PF3D7_1337200 – 1-deoxy-D-xylulose-5-phosphate synthase in Plasmodium falciparum

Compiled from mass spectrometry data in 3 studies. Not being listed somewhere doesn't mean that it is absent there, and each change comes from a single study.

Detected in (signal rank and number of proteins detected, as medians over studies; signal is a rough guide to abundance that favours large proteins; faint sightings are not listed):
- asexual blood stage (Plasmodium falciparum with Homo sapiens)	#1900 of 5900 (1 study)
- gametocytes	#1800 of 4300 (1 study)
- cultured cells	#1900 of 3800 (2 studies, 1700 to 2100)

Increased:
- GD1 knockout vs wild type, day 3 — Plasmodium falciparum gametocytes in cultured human red blood cells — 1.8-fold (n=5)
- GD1 knockout vs wild type, day 5 — Plasmodium falciparum gametocytes in cultured human red blood cells — 2-fold (n=5)